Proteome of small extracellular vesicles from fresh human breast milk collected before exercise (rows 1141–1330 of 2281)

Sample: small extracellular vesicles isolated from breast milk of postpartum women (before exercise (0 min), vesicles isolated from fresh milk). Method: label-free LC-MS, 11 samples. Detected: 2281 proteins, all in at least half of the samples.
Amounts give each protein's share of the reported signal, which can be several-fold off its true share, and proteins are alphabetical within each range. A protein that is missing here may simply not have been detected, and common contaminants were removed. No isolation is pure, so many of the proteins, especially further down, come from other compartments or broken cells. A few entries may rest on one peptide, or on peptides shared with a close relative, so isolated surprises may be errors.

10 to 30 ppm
Low molecular weight phosphotyrosine protein phosphatase (ACP1) [P24666]: known location: cytoplasm; Acylphosphatase-2 (ACYP2) [P14621]; AP-1 complex subunit mu-2 (AP1M2) [Q9Y6Q5]: known location: Golgi and cytoplasmic vesicle; Apolipoprotein A-II (APOA2) [P02652]: known location: secreted; Rho GTPase-activating protein 1 (ARHGAP1) [Q07960]: known location: cytoplasm; Arpin (ARPIN) [Q7Z6K5]: known location: cell projection and lamellipodium; Isoaspartyl peptidase/L-asparaginase (ASRGL1) [Q7L266]: known location: cytoplasm; Atlastin-3 (ATL3) [Q6DD88]: known location: endoplasmic reticulum; Copper transport protein ATOX1 (ATOX1) [O00244]; V-type proton ATPase 16 kDa proteolipid subunit c (ATP6V0C) [P27449]: known location: cytoplasmic vesicle and clathrin-coated vesicle membrane; Bone morphogenetic protein 1 (BMP1) [P13497]: known location: Golgi and secreted; Calmodulin-regulated spectrin-associated protein 3 (CAMSAP3) [Q9P1Y5]: known location: cytoplasm and cytoskeleton; Soluble calcium-activated nucleotidase 1 (CANT1) [Q8WVQ1]: known location: endoplasmic reticulum and Golgi; Caspase-3 (CASP3) [P42574]: known location: cytoplasm; Caspase-6 (CASP6) [P55212]: known location: cytoplasm and nucleus; Calpastatin (CAST) [P20810].
Coiled-coil and C2 domain-containing protein 1A (CC2D1A) [Q6P1N0]: known location: cytoplasm and nucleus; Serine/threonine-protein kinase MRCK beta (CDC42BPB) [Q9Y5S2]: known location: cytoplasm and cell membrane; Cofilin-2 (CFL2) [Q9Y281]: known location: nucleus and cytoplasm; Chloride intracellular channel protein 5 (CLIC5) [Q9NZA1]: known location: cytoplasm and cytoskeleton; Copine-1 (CPNE1) [Q99829]: known location: nucleus and cytoplasm; Protein CREG1 (CREG1) [O75629]: known location: secreted; Crk-like protein (CRKL) [P46109]; Homeobox protein cut-like 1 (CUX1) [P39880]: known location: nucleus; Death-associated protein 1 (DAP) [P51397]; ATP-dependent RNA helicase DDX19B (DDX19B) [Q9UMR2]: known location: cytoplasm and nucleus; Density-regulated protein (DENR) [O43583]: known location: cytoplasm; Dihydrofolate reductase 2, mitochondrial (DHFR2) [Q86XF0]: known location: mitochondrion; Dehydrogenase/reductase SDR family member 7 (DHRS7) [Q9Y394]: known location: endoplasmic reticulum; DnaJ homolog subfamily B member 1 (DNAJB1) [P25685]: known location: cytoplasm and nucleus; 5-hydroxymethyl-dUMP N-hydrolase (DNPH1) [O43598]: known location: cytoplasm and nucleus; Eukaryotic translation initiation factor 1b (EIF1B) [O60739].
Eukaryotic translation initiation factor 2 subunit 1 (EIF2S1) [P05198]: known location: cytoplasm and stress granule; Eukaryotic translation initiation factor 3 subunit C (EIF3C) [Q99613]: known location: cytoplasm; Eukaryotic translation initiation factor 3 subunit I (EIF3I) [Q13347]: known location: cytoplasm; Eukaryotic translation initiation factor 3 subunit L (EIF3L) [Q9Y262]: known location: cytoplasm; Eukaryotic translation initiation factor 5 (EIF5) [P55010]: known location: cytoplasm; Elongin-B (ELOB) [Q15370]: known location: nucleus; Endoglin (ENG) [P17813]: known location: cell membrane; Enolase-phosphatase E1 (ENOPH1) [Q9UHY7]: known location: cytoplasm and nucleus; Epoxide hydrolase 1 (EPHX1) [P07099]: known location: microsome membrane and endoplasmic reticulum; Endoplasmic reticulum-Golgi intermediate compartment protein 1 (ERGIC1) [Q969X5]: known location: endoplasmic reticulum and Golgi; Exocyst complex component 3 (EXOC3) [O60645]: known location: cytoplasm and perinuclear region; Exocyst complex component 8 (EXOC8) [Q8IYI6]: known location: cytoplasm and perinuclear region; Phenylalanine--tRNA ligase beta subunit (FARSB) [Q9NSD9]: known location: cytoplasm; Bis(5'-adenosyl)-triphosphatase (FHIT) [P49789]: known location: cytoplasm and mitochondrion; N-acetylgalactosamine kinase (GALK2) [Q01415]; Galactose-1-phosphate uridylyltransferase (GALT) [P07902].
Glutamine synthetase (GLUL) [P15104]: known location: cytoplasm and cytosol; Guanine nucleotide-binding protein G(I)/G(S)/G(O) subunit gamma-12 (GNG12) [Q9UBI6]: known location: cell membrane; Gephyrin (GPHN) [Q9NQX3]: known location: postsynaptic cell membrane and cell membrane; Glutathione S-transferase P (GSTP1) [P09211]: known location: cytoplasm and mitochondrion; Histidine--tRNA ligase, cytoplasmic (HARS1) [P12081]: known location: cytoplasm; Haloacid dehalogenase-like hydrolase domain-containing protein 2 (HDHD2) [Q9H0R4]; GTPase HRas (HRAS) [P01112]: known location: cell membrane and Golgi; Cation-independent mannose-6-phosphate receptor (IGF2R) [P11717]: known location: Golgi and endosome membrane; Inositol monophosphatase 1 (IMPA1) [P29218]: known location: cytoplasm; Inosine-5'-monophosphate dehydrogenase 2 (IMPDH2) [P12268]: known location: cytoplasm and nucleus; Isochorismatase domain-containing protein 1 (ISOC1) [Q96CN7]; Integral membrane protein 2B (ITM2B) [Q9Y287]: known location: Golgi and cell membrane; Keratin, type II cytoskeletal 7 (KRT7) [P08729]: known location: cytoplasm; Leucine-rich repeat-containing protein 59 (LRRC59) [Q96AG4]: known location: microsome membrane and endoplasmic reticulum; Latent-transforming growth factor beta-binding protein 3 (LTBP3) [Q9NS15]: known location: secreted and extracellular space; MARVEL domain-containing protein 3 (MARVELD3) [Q96A59]: known location: membrane and cell junction.
NADP-dependent malic enzyme (ME1) [P48163]: known location: cytoplasm; Matrix Gla protein (MGP) [P08493]: known location: secreted; Misshapen-like kinase 1 (MINK1) [Q8N4C8]: known location: cytoplasm and postsynaptic density; Mannose-6-phosphate isomerase (MPI) [P34949]: known location: cytoplasm; Ras-related protein M-Ras (MRAS) [O14807]: known location: cell membrane; Myotubularin-related protein 12 (MTMR12) [Q9C0I1]: known location: cytoplasm and sarcoplasmic reticulum; Myeloid-associated differentiation marker (MYADM) [Q96S97]: known location: membrane; Neurocalcin-delta (NCALD) [P61601]; E3 ubiquitin-protein ligase NEDD4-like (NEDD4L) [Q96PU5]: known location: cytoplasm and Golgi; Nuclear transport factor 2 (NUTF2) [P61970]: known location: cytoplasm and cytosol; Protein mono-ADP-ribosyltransferase PARP4 (PARP4) [Q9UKK3]: known location: cytoplasm and nucleus; Poly(rC)-binding protein 2 (PCBP2) [Q15366]: known location: nucleus and cytoplasm; Peptide deformylase, mitochondrial (PDF) [Q9HBH1]: known location: mitochondrion; Peflin (PEF1) [Q9UBV8]: known location: cytoplasm and endoplasmic reticulum; Xaa-Pro dipeptidase (PEPD) [P12955]; PDCD10 and GCKIII kinases-associated protein 1 (PGCKA1) [Q8IY42]: known location: cell membrane.
Peptidyl-prolyl cis-trans isomerase NIMA-interacting 4 (PIN4) [Q9Y237]: known location: nucleus and nucleolus; Phosphatidylinositol 4-phosphate 5-kinase type-1 beta (PIP5K1B) [O14986]: known location: cytoplasm and cytosol; PITH domain-containing protein 1 (PITHD1) [Q9GZP4]: known location: cytoplasm; Serine/threonine-protein kinase N2 (PKN2) [Q16513]: known location: cytoplasm and nucleus; Phospholipid scramblase 1 (PLSCR1) [O15162]: known location: cell membrane and nucleus; Protein phosphatase 1B (PPM1B) [O75688]: known location: cytoplasm and cytosol; Protein phosphatase 1 regulatory subunit 12A (PPP1R12A) [O14974]: known location: cytoplasm and cytoskeleton; Prolyl endopeptidase (PREP) [P48147]: known location: cytoplasm; Presenilin-1 (PSEN1) [P49768]: known location: endoplasmic reticulum and Golgi; Proteasome subunit alpha type-2 (PSMA2) [P25787]: known location: cytoplasm and nucleus; Proteasome subunit beta type-4 (PSMB4) [P28070]: known location: cytoplasm and nucleus; 26S proteasome regulatory subunit 4 (PSMC1) [P62191]: known location: cytoplasm and nucleus; 26S proteasome regulatory subunit 6A (PSMC3) [P17980]: known location: cytoplasm and nucleus; 26S proteasome non-ATPase regulatory subunit 10 (PSMD10) [O75832]: known location: cytoplasm and nucleus; 26S proteasome non-ATPase regulatory subunit 12 (PSMD12) [O00232]; 26S proteasome non-ATPase regulatory subunit 9 (PSMD9) [O00233].
Receptor-type tyrosine-protein phosphatase alpha (PTPRA) [P18433]: known location: cell membrane and cell junction; Transcriptional regulator protein Pur-beta (PURB) [Q96QR8]: known location: nucleus; Ras-related protein Rab-17 (RAB17) [Q9H0T7]: known location: recycling endosome membrane and melanosome; Ras-related protein Rab-9A (RAB9A) [P51151]: known location: cell membrane and endoplasmic reticulum; Ras-associating and dilute domain-containing protein (RADIL) [Q96JH8]; Inactive tyrosine-protein kinase transmembrane receptor ROR1 (ROR1) [Q01973]: known location: membrane and cell projection; Large ribosomal subunit protein eL34 (RPL34) [P49207]: known location: cytoplasm and cytosol; Ribosomal protein eL42-like (RPL36AL) [Q969Q0]: known location: cytoplasm; Myotubularin-related protein 5 (SBF1) [O95248]: known location: cytoplasm and perinuclear region; Secretory carrier-associated membrane protein 1 (SCAMP1) [O15126]: known location: Golgi and recycling endosome membrane; Secretory carrier-associated membrane protein 2 (SCAMP2) [O15127]: known location: Golgi and recycling endosome membrane; Protein SEC13 homolog (SEC13) [P55735]: known location: cytoplasmic vesicle and copii-coated vesicle membrane; SEC14-like protein 1 (SEC14L1) [Q92503]: known location: cytoplasm and Golgi; Protein transport protein Sec61 subunit beta (SEC61B) [P60468]: known location: endoplasmic reticulum; Selenoprotein F (SELENOF) [O60613]: known location: endoplasmic reticulum; Endophilin-B2 (SH3GLB2) [Q9NR46]: known location: cytoplasm.
SH3 domain-containing YSC84-like protein 1 (SH3YL1) [Q96HL8]; Cationic amino acid transporter 2 (SLC7A2) [P52569]: known location: cell membrane; Solute carrier organic anion transporter family member 4C1 (SLCO4C1) [Q6ZQN7]: known location: basolateral cell membrane; Small integral membrane protein 1 (SMIM1) [B2RUZ4]: known location: cell membrane; Sorting nexin-3 (SNX3) [O60493]: known location: early endosome and cytoplasmic vesicle; Spermidine synthase (SRM) [P19623]; Signal recognition particle subunit SRP68 (SRP68) [Q9UHB9]: known location: cytoplasm and nucleus; Signal recognition particle receptor subunit alpha (SRPRA) [P08240]: known location: endoplasmic reticulum; Dolichyl-diphosphooligosaccharide--protein glycosyltransferase subunit STT3B (STT3B) [Q8TCJ2]: known location: endoplasmic reticulum; Small ubiquitin-related modifier 2 (SUMO2) [P61956]: known location: nucleus and pml body; Transforming growth factor beta-2 proprotein (TGFB2) [P61812]: known location: secreted and extracellular space; Trans-Golgi network integral membrane protein 2 (TGOLN2) [O43493]: known location: cell membrane and Golgi; Transmembrane 9 superfamily member 4 (TM9SF4) [Q92544]: known location: membrane and Golgi; Translation machinery-associated protein 7 (TMA7) [Q9Y2S6]; Transmembrane emp24 domain-containing protein 7 (TMED7) [Q9Y3B3]: known location: endoplasmic reticulum and Golgi; Transmembrane protein 263 (TMEM263) [Q8WUH6]: known location: membrane.
Transmembrane protein 59 (TMEM59) [Q9BXS4]: known location: late endosome membrane and lysosome; TOM1-like protein 2 (TOM1L2) [Q6ZVM7]; Tumor protein D53 (TPD52L1) [Q16890]; Taperin (TPRN) [Q4KMQ1]: known location: cell projection and stereocilium; Tetraspanin-6 (TSPAN6) [O43657]: known location: membrane; Ubiquitin domain-containing protein 1 (UBTD1) [Q9HAC8]; UDP-glucuronic acid decarboxylase 1 (UXS1) [Q8NBZ7]: known location: Golgi; Valine--tRNA ligase (VARS1) [P26640]; Vinculin (VCL) [P18206]: known location: cell membrane and cell junction; Visinin-like protein 1 (VSNL1) [P62760]; von Willebrand factor A domain-containing protein 1 (VWA1) [Q6PCB0]: known location: secreted and extracellular space; von Willebrand factor A domain-containing protein 5A (VWA5A) [O00534]; Actin nucleation-promoting factor WASL (WASL) [O00401]: known location: cytoplasm and cytoskeleton.

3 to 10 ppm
Alpha/beta hydrolase domain-containing protein 17C (ABHD17C) [Q6PCB6]: known location: recycling endosome membrane and cell projection; Active breakpoint cluster region-related protein (ABR) [Q12979]: known location: cell projection and dendritic spine; Adenosine kinase (ADK) [P55263]: known location: nucleus and cytoplasm; AP-3 complex subunit beta-1 (AP3B1) [O00203]: known location: cytoplasmic vesicle and clathrin-coated vesicle membrane; Brefeldin A-inhibited guanine nucleotide-exchange protein 2 (ARFGEF2) [Q9Y6D5]: known location: cytoplasm and membrane; Damage-control phosphatase ARMT1 (ARMT1) [Q9H993]; Acid ceramidase (ASAH1) [Q13510]: known location: lysosome and secreted; Calumenin (CALU) [O43852]: known location: endoplasmic reticulum and Golgi; Claudin-3 (CLDN3) [O15551]: known location: cell junction and tight junction; DnaJ homolog subfamily A member 4 (DNAJA4) [Q8WW22]: known location: membrane; DnaJ homolog subfamily C member 7 (DNAJC7) [Q99615]: known location: cytoplasm and nucleus; Dual specificity protein phosphatase 23 (DUSP23) [Q9BVJ7]: known location: cytoplasm and cytosol; Eukaryotic translation initiation factor 3 subunit F (EIF3F) [O00303]: known location: cytoplasm; Eukaryotic translation initiation factor 4E (EIF4E) [P06730]: known location: cytoplasm and p-body; Epsin-1 (EPN1) [Q9Y6I3]: known location: cytoplasm and cell membrane; Eukaryotic peptide chain release factor subunit 1 (ETF1) [P62495]: known location: cytoplasm; Tissue factor (F3) [P13726]: known location: membrane and secreted; Fatty acid-binding protein, brain (FABP7) [O15540]: known location: cytoplasm; Fumarate hydratase, mitochondrial (FH) [P07954]: known location: mitochondrion and cytoplasm; Golgi phosphoprotein 3-like (GOLPH3L) [Q9H4A5]: known location: Golgi; Hepatocyte growth factor-regulated tyrosine kinase substrate (HGS) [O14964]: known location: cytoplasm and early endosome membrane; 3-hydroxyisobutyryl-CoA hydrolase, mitochondrial (HIBCH) [Q6NVY1]: known location: mitochondrion.
Hydroxymethylglutaryl-CoA synthase, cytoplasmic (HMGCS1) [Q01581]: known location: cytoplasm; Importin-5 (IPO5) [O00410]: known location: cytoplasm and nucleus; Lysine--tRNA ligase (KARS1) [Q15046]: known location: cytoplasm and cytosol; Lipoma-preferred partner (LPP) [Q93052]: known location: nucleus and cytoplasm; Lipopolysaccharide-responsive and beige-like anchor protein (LRBA) [P50851]: known location: cell membrane and endoplasmic reticulum; Merlin (NF2) [P35240]: known location: cell projection and filopodium membrane; Bifunctional phosphoribosylaminoimidazole carboxylase/phosphoribosylaminoimidazole succinocarboxamide synthetase (PAICS) [P22234]; Pirin (PIR) [O00625]: known location: nucleus and cytoplasm; Protein phosphatase 1 regulatory subunit 12C (PPP1R12C) [Q9BZL4]: known location: cytoplasm and cytoskeleton; Vitamin K-dependent protein S (PROS1) [P07225]: known location: secreted; Proteasome subunit beta type-3 (PSMB3) [P49720]: known location: cytoplasm and nucleus; 26S proteasome non-ATPase regulatory subunit 2 (PSMD2) [Q13200]; Ral GTPase-activating protein subunit alpha-2 (RALGAPA2) [Q2PPJ7]: known location: cytoplasm; Large ribosomal subunit protein eL29 (RPL29) [P47914]: known location: cytoplasm; Small ribosomal subunit protein eS28 (RPS28) [P62857]: known location: cytoplasm and cytosol; Phosphatidylinositol-3-phosphatase SAC1 (SACM1L) [Q9NTJ5]: known location: endoplasmic reticulum and Golgi; SH3 domain-binding glutamic acid-rich-like protein 3 (SH3BGRL3) [Q9H299]: known location: cytoplasm and cytosol; Signal peptidase complex subunit 3 (SPCS3) [P61009]: known location: endoplasmic reticulum; Sorcin (SRI) [P30626]: known location: cytoplasm and sarcoplasmic reticulum membrane; Signal recognition particle subunit SRP54 (SRP54) [P61011]: known location: nucleus and cytoplasm; Translocon-associated protein subunit gamma (SSR3) [Q9UNL2]: known location: endoplasmic reticulum; START domain-containing protein 10 (STARD10) [Q9Y365]: known location: cell projection and cilium.
Tubulin-specific chaperone A (TBCA) [O75347]: known location: cytoplasm and cytoskeleton; Mechanosensitive cation channel TMEM63A (TMEM63A) [O94886]: known location: lysosome and early endosome membrane; Ubiquitin-conjugating enzyme E2 variant 2 (UBE2V2) [Q15819]; Ubiquilin-1 (UBQLN1) [Q9UMX0]: known location: cytoplasm and nucleus; Ubiquitin-fold modifier-conjugating enzyme 1 (UFC1) [Q9Y3C8].